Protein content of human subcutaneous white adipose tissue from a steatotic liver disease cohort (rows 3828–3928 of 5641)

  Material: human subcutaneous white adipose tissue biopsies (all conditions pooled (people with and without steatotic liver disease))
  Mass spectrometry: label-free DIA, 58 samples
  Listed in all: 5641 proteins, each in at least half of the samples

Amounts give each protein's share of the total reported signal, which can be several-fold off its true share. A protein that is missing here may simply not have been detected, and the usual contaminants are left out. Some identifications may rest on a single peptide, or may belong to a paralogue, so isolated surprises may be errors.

{"gene": "AKAP9", "protein_id": "Q99996", "protein_name": "A-kinase anchor protein 9", "amount (ppm)": 6.8, "found_in": "53/58"}
{"gene": "GADD45GIP1", "protein_id": "Q8TAE8", "protein_name": "Large ribosomal subunit protein mL64", "amount (ppm)": 6.8, "found_in": "48/58"}
{"gene": "TBXAS1", "protein_id": "P24557", "protein_name": "Thromboxane-A synthase", "amount (ppm)": 6.8, "found_in": "58/58"}
{"gene": "OMD", "protein_id": "Q99983", "protein_name": "Osteomodulin", "amount (ppm)": 6.8, "found_in": "33/58"}
{"gene": "CSNK1A1", "protein_id": "P48729", "protein_name": "Casein kinase I isoform alpha", "amount (ppm)": 6.8, "found_in": "58/58"}
{"gene": "TXNDC9", "protein_id": "O14530", "protein_name": "Thioredoxin domain-containing protein 9", "amount (ppm)": 6.8, "found_in": "57/58"}
{"gene": "HYCC1", "protein_id": "Q9BYI3", "protein_name": "Hyccin", "amount (ppm)": 6.8, "found_in": "52/58"}
{"gene": "MRPL22", "protein_id": "Q9NWU5", "protein_name": "Large ribosomal subunit protein uL22m", "amount (ppm)": 6.8, "found_in": "52/58"}
{"gene": "ASDURF", "protein_id": "L0R819", "protein_name": "ASNSD1 upstream open reading frame protein", "amount (ppm)": 6.8, "found_in": "43/58"}
{"gene": "SDF4", "protein_id": "Q9BRK5", "protein_name": "45 kDa calcium-binding protein", "amount (ppm)": 6.8, "found_in": "55/58"}
{"gene": "MOCS2", "protein_id": "O96007", "protein_name": "Molybdopterin synthase catalytic subunit", "amount (ppm)": 6.8, "found_in": "55/58"}
{"gene": "BRCC3", "protein_id": "P46736", "protein_name": "Lys-63-specific deubiquitinase BRCC36", "amount (ppm)": 6.8, "found_in": "58/58"}
{"gene": "MRPL16", "protein_id": "Q9NX20", "protein_name": "Large ribosomal subunit protein uL16m", "amount (ppm)": 6.8, "found_in": "56/58"}
{"gene": "PDE4DIP", "protein_id": "Q5VU43", "protein_name": "Myomegalin", "amount (ppm)": 6.8, "found_in": "48/58"}
{"gene": "MST1", "protein_id": "P26927", "protein_name": "Hepatocyte growth factor-like protein", "amount (ppm)": 6.8, "found_in": "54/58"}
{"gene": "ICAM2", "protein_id": "P13598", "protein_name": "Intercellular adhesion molecule 2", "amount (ppm)": 6.8, "found_in": "57/58"}
{"gene": "CARS2", "protein_id": "Q9HA77", "protein_name": "Probable cysteine--tRNA ligase, mitochondrial", "amount (ppm)": 6.8, "found_in": "56/58"}
{"gene": "DCAF6", "protein_id": "Q58WW2", "protein_name": "DDB1- and CUL4-associated factor 6", "amount (ppm)": 6.8, "found_in": "56/58"}
{"gene": "PARP4", "protein_id": "Q9UKK3", "protein_name": "Protein mono-ADP-ribosyltransferase PARP4", "amount (ppm)": 6.8, "found_in": "57/58"}
{"gene": "DNAJC17", "protein_id": "Q9NVM6", "protein_name": "DnaJ homolog subfamily C member 17", "amount (ppm)": 6.8, "found_in": "50/58"}
{"gene": "HACL1", "protein_id": "Q9UJ83", "protein_name": "2-hydroxyacyl-CoA lyase 1", "amount (ppm)": 6.8, "found_in": "53/58"}
{"gene": "ZMPSTE24", "protein_id": "O75844", "protein_name": "CAAX prenyl protease 1 homolog", "amount (ppm)": 6.8, "found_in": "56/58"}
{"gene": "MBD2", "protein_id": "Q9UBB5", "protein_name": "Methyl-CpG-binding domain protein 2", "amount (ppm)": 6.7, "found_in": "57/58"}
{"gene": "QPRT", "protein_id": "Q15274", "protein_name": "Nicotinate-nucleotide pyrophosphorylase [carboxylating]", "amount (ppm)": 6.7, "found_in": "49/58"}
{"gene": "MRPS10", "protein_id": "P82664", "protein_name": "Small ribosomal subunit protein uS10m", "amount (ppm)": 6.7, "found_in": "56/58"}
{"gene": "Q6ZSR9", "protein_id": "Q6ZSR9", "protein_name": "Uncharacterized protein FLJ45252", "amount (ppm)": 6.7, "found_in": "58/58"}
{"gene": "CLPTM1L", "protein_id": "Q96KA5", "protein_name": "Lipid scramblase CLPTM1L", "amount (ppm)": 6.7, "found_in": "49/58"}
{"gene": "GNPDA2", "protein_id": "Q8TDQ7", "protein_name": "Glucosamine-6-phosphate deaminase 2", "amount (ppm)": 6.7, "found_in": "47/58"}
{"gene": "TRAPPC5", "protein_id": "Q8IUR0", "protein_name": "Trafficking protein particle complex subunit 5", "amount (ppm)": 6.7, "found_in": "55/58"}
{"gene": "IMP3", "protein_id": "Q9NV31", "protein_name": "U3 small nucleolar ribonucleoprotein protein IMP3", "amount (ppm)": 6.7, "found_in": "53/58"}
{"gene": "COMMD9", "protein_id": "Q9P000", "protein_name": "COMM domain-containing protein 9", "amount (ppm)": 6.7, "found_in": "57/58"}
{"gene": "SCARA5", "protein_id": "Q6ZMJ2", "protein_name": "Scavenger receptor class A member 5", "amount (ppm)": 6.7, "found_in": "57/58"}
{"gene": "GNG5", "protein_id": "P63218", "protein_name": "Guanine nucleotide-binding protein G(I)/G(S)/G(O) subunit gamma-5", "amount (ppm)": 6.7, "found_in": "46/58"}
{"gene": "NR3C1", "protein_id": "P04150", "protein_name": "Glucocorticoid receptor", "amount (ppm)": 6.7, "found_in": "58/58"}
{"gene": "SCAMP1", "protein_id": "O15126", "protein_name": "Secretory carrier-associated membrane protein 1", "amount (ppm)": 6.7, "found_in": "54/58"}
{"gene": "UMAD1", "protein_id": "C9J7I0", "protein_name": "UBAP1-MVB12-associated (UMA)-domain containing protein 1", "amount (ppm)": 6.7, "found_in": "56/58"}
{"gene": "SH3PXD2B", "protein_id": "A1X283", "protein_name": "SH3 and PX domain-containing protein 2B", "amount (ppm)": 6.7, "found_in": "55/58"}
{"gene": "RABGGTA", "protein_id": "Q92696", "protein_name": "Geranylgeranyl transferase type-2 subunit alpha", "amount (ppm)": 6.7, "found_in": "54/58"}
{"gene": "NCF1B/NCF1", "protein_id": "A6NI72", "protein_name": "Putative neutrophil cytosol factor 1B", "amount (ppm)": 6.7, "found_in": "57/58"}
{"gene": "DCAF7", "protein_id": "P61962", "protein_name": "DDB1- and CUL4-associated factor 7", "amount (ppm)": 6.7, "found_in": "56/58"}
{"gene": "UFSP2", "protein_id": "Q9NUQ7", "protein_name": "Ufm1-specific protease 2", "amount (ppm)": 6.7, "found_in": "58/58"}
{"gene": "FLAD1", "protein_id": "Q8NFF5", "protein_name": "FAD synthase", "amount (ppm)": 6.6, "found_in": "58/58"}
{"gene": "NFYC", "protein_id": "Q13952", "protein_name": "Nuclear transcription factor Y subunit gamma", "amount (ppm)": 6.6, "found_in": "51/58"}
{"gene": "CAMKK2", "protein_id": "Q96RR4", "protein_name": "Calcium/calmodulin-dependent protein kinase kinase 2", "amount (ppm)": 6.6, "found_in": "47/58"}
{"gene": "VAC14", "protein_id": "Q08AM6", "protein_name": "Protein VAC14 homolog", "amount (ppm)": 6.6, "found_in": "58/58"}
{"gene": "CWC15", "protein_id": "Q9P013", "protein_name": "Spliceosome-associated protein CWC15 homolog", "amount (ppm)": 6.6, "found_in": "54/58"}
{"gene": "NUP58", "protein_id": "Q9BVL2", "protein_name": "Nucleoporin p58/p45", "amount (ppm)": 6.6, "found_in": "47/58"}
{"gene": "CDK4", "protein_id": "P11802", "protein_name": "Cyclin-dependent kinase 4", "amount (ppm)": 6.6, "found_in": "51/58"}
{"gene": "MRPL41", "protein_id": "Q8IXM3", "protein_name": "Large ribosomal subunit protein mL41", "amount (ppm)": 6.6, "found_in": "49/58"}
{"gene": "PRRC2A", "protein_id": "P48634", "protein_name": "Protein PRRC2A", "amount (ppm)": 6.6, "found_in": "57/58"}
{"gene": "SLTM", "protein_id": "Q9NWH9", "protein_name": "SAFB-like transcription modulator", "amount (ppm)": 6.6, "found_in": "57/58"}
{"gene": "CELF2", "protein_id": "O95319", "protein_name": "CUGBP Elav-like family member 2", "amount (ppm)": 6.6, "found_in": "57/58"}
{"gene": "MRTFB", "protein_id": "Q9ULH7", "protein_name": "Myocardin-related transcription factor B", "amount (ppm)": 6.6, "found_in": "56/58"}
{"gene": "CNOT2", "protein_id": "Q9NZN8", "protein_name": "CCR4-NOT transcription complex subunit 2", "amount (ppm)": 6.6, "found_in": "55/58"}
{"gene": "ERMP1", "protein_id": "Q7Z2K6", "protein_name": "Endoplasmic reticulum metallopeptidase 1", "amount (ppm)": 6.6, "found_in": "54/58"}
{"gene": "MAP2K4", "protein_id": "P45985", "protein_name": "Dual specificity mitogen-activated protein kinase kinase 4", "amount (ppm)": 6.6, "found_in": "58/58"}
{"gene": "JAK1", "protein_id": "P23458", "protein_name": "Tyrosine-protein kinase JAK1", "amount (ppm)": 6.6, "found_in": "58/58"}
{"gene": "CEMIP2", "protein_id": "Q9UHN6", "protein_name": "Cell surface hyaluronidase CEMIP2", "amount (ppm)": 6.6, "found_in": "55/58"}
{"gene": "MBL2", "protein_id": "P11226", "protein_name": "Mannose-binding protein C", "amount (ppm)": 6.6, "found_in": "46/58"}
{"gene": "FKBP11", "protein_id": "Q9NYL4", "protein_name": "Peptidyl-prolyl cis-trans isomerase FKBP11", "amount (ppm)": 6.6, "found_in": "42/58"}
{"gene": "LDLRAP1", "protein_id": "Q5SW96", "protein_name": "Low density lipoprotein receptor adapter protein 1", "amount (ppm)": 6.6, "found_in": "45/58"}
{"gene": "DGLUCY", "protein_id": "Q7Z3D6", "protein_name": "D-glutamate cyclase, mitochondrial", "amount (ppm)": 6.6, "found_in": "54/58"}
{"gene": "CCDC43", "protein_id": "Q96MW1", "protein_name": "Coiled-coil domain-containing protein 43", "amount (ppm)": 6.6, "found_in": "52/58"}
{"gene": "OTUD6B", "protein_id": "Q8N6M0", "protein_name": "Deubiquitinase OTUD6B", "amount (ppm)": 6.6, "found_in": "55/58"}
{"gene": "IGF2BP2", "protein_id": "Q9Y6M1", "protein_name": "Insulin-like growth factor 2 mRNA-binding protein 2", "amount (ppm)": 6.6, "found_in": "57/58"}
{"gene": "SDSL", "protein_id": "Q96GA7", "protein_name": "Serine dehydratase-like", "amount (ppm)": 6.6, "found_in": "56/58"}
{"gene": "ASAP1", "protein_id": "Q9ULH1", "protein_name": "Arf-GAP with SH3 domain, ANK repeat and PH domain-containing protein 1", "amount (ppm)": 6.6, "found_in": "58/58"}
{"gene": "NMNAT1", "protein_id": "Q9HAN9", "protein_name": "Nicotinamide/nicotinic acid mononucleotide adenylyltransferase 1", "amount (ppm)": 6.6, "found_in": "56/58"}
{"gene": "PPIL4", "protein_id": "Q8WUA2", "protein_name": "Peptidyl-prolyl cis-trans isomerase-like 4", "amount (ppm)": 6.5, "found_in": "51/58"}
{"gene": "POLR2J/POLR2J2/POLR2J3", "protein_id": "P52435", "protein_name": "DNA-directed RNA polymerase II subunit RPB11-a", "amount (ppm)": 6.5, "found_in": "49/58"}
{"gene": "UXT", "protein_id": "Q9UBK9", "protein_name": "Protein UXT", "amount (ppm)": 6.5, "found_in": "50/58"}
{"gene": "SMARCA5", "protein_id": "O60264", "protein_name": "SWI/SNF-related matrix-associated actin-dependent regulator of chromatin subfamily A member 5", "amount (ppm)": 6.5, "found_in": "57/58"}
{"gene": "CMPK2", "protein_id": "Q5EBM0", "protein_name": "UMP-CMP kinase 2, mitochondrial", "amount (ppm)": 6.5, "found_in": "52/58"}
{"gene": "HVCN1", "protein_id": "Q96D96", "protein_name": "Voltage-gated hydrogen channel 1", "amount (ppm)": 6.5, "found_in": "33/58"}
{"gene": "SLC25A16", "protein_id": "P16260", "protein_name": "Solute carrier family 25 member 16", "amount (ppm)": 6.5, "found_in": "40/58"}
{"gene": "BNIP3L", "protein_id": "O60238", "protein_name": "BCL2/adenovirus E1B 19 kDa protein-interacting protein 3-like", "amount (ppm)": 6.5, "found_in": "51/58"}
{"gene": "TBC1D10B", "protein_id": "Q4KMP7", "protein_name": "TBC1 domain family member 10B", "amount (ppm)": 6.5, "found_in": "58/58"}
{"gene": "GOLT1B", "protein_id": "Q9Y3E0", "protein_name": "Vesicle transport protein GOT1B", "amount (ppm)": 6.5, "found_in": "55/58"}
{"gene": "DTX3L", "protein_id": "Q8TDB6", "protein_name": "E3 ubiquitin-protein ligase DTX3L", "amount (ppm)": 6.5, "found_in": "54/58"}
{"gene": "APOL3", "protein_id": "O95236", "protein_name": "Apolipoprotein L3", "amount (ppm)": 6.5, "found_in": "55/58"}
{"gene": "WDR82", "protein_id": "Q6UXN9", "protein_name": "WD repeat-containing protein 82", "amount (ppm)": 6.5, "found_in": "44/58"}
{"gene": "RAB3D", "protein_id": "O95716", "protein_name": "Ras-related protein Rab-3D", "amount (ppm)": 6.5, "found_in": "43/58"}
{"gene": "POLDIP2", "protein_id": "Q9Y2S7", "protein_name": "Polymerase delta-interacting protein 2", "amount (ppm)": 6.5, "found_in": "57/58"}
{"gene": "ABCD3", "protein_id": "P28288", "protein_name": "ATP-binding cassette sub-family D member 3", "amount (ppm)": 6.5, "found_in": "56/58"}
{"gene": "EFEMP2", "protein_id": "O95967", "protein_name": "EGF-containing fibulin-like extracellular matrix protein 2", "amount (ppm)": 6.5, "found_in": "51/58"}
{"gene": "OTULIN", "protein_id": "Q96BN8", "protein_name": "Ubiquitin thioesterase otulin", "amount (ppm)": 6.5, "found_in": "43/58"}
{"gene": "GSK3B", "protein_id": "P49841", "protein_name": "Glycogen synthase kinase-3 beta", "amount (ppm)": 6.5, "found_in": "57/58"}
{"gene": "MXRA8", "protein_id": "Q9BRK3", "protein_name": "Matrix remodeling-associated protein 8", "amount (ppm)": 6.5, "found_in": "53/58"}
{"gene": "DENND4C", "protein_id": "Q5VZ89", "protein_name": "DENN domain-containing protein 4C", "amount (ppm)": 6.5, "found_in": "58/58"}
{"gene": "BAZ1B", "protein_id": "Q9UIG0", "protein_name": "Tyrosine-protein kinase BAZ1B", "amount (ppm)": 6.5, "found_in": "53/58"}
{"gene": "CPSF3", "protein_id": "Q9UKF6", "protein_name": "Cleavage and polyadenylation specificity factor subunit 3", "amount (ppm)": 6.4, "found_in": "52/58"}
{"gene": "APBB2", "protein_id": "Q92870", "protein_name": "Amyloid beta precursor protein binding family B member 2", "amount (ppm)": 6.4, "found_in": "58/58"}
{"gene": "DAP3", "protein_id": "P51398", "protein_name": "Small ribosomal subunit protein mS29", "amount (ppm)": 6.4, "found_in": "57/58"}
{"gene": "SPECC1L", "protein_id": "Q69YQ0", "protein_name": "Cytospin-A", "amount (ppm)": 6.4, "found_in": "58/58"}
{"gene": "BCKDK", "protein_id": "O14874", "protein_name": "Branched-chain alpha-ketoacid dehydrogenase kinase", "amount (ppm)": 6.4, "found_in": "53/58"}
{"gene": "HDGFL2", "protein_id": "Q7Z4V5", "protein_name": "Hepatoma-derived growth factor-related protein 2", "amount (ppm)": 6.4, "found_in": "58/58"}
{"gene": "TOR1A", "protein_id": "O14656", "protein_name": "Torsin-1A", "amount (ppm)": 6.4, "found_in": "57/58"}
{"gene": "MPDZ", "protein_id": "O75970", "protein_name": "Multiple PDZ domain protein", "amount (ppm)": 6.4, "found_in": "57/58"}
{"gene": "LGALS12", "protein_id": "Q96DT0", "protein_name": "Galectin-12", "amount (ppm)": 6.4, "found_in": "44/58"}
{"gene": "NUDCD1", "protein_id": "Q96RS6", "protein_name": "NudC domain-containing protein 1", "amount (ppm)": 6.4, "found_in": "50/58"}
{"gene": "RAB11A", "protein_id": "P62491", "protein_name": "Ras-related protein Rab-11A", "amount (ppm)": 6.4, "found_in": "49/58"}